# SM 44:0;O3

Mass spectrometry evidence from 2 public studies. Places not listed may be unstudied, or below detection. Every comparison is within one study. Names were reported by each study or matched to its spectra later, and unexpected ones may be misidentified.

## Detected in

whole body (Haemonchus contortus) — 1 study
ear skin (Mus musculus) — 1 study
small intestine (Mus musculus) — 1 study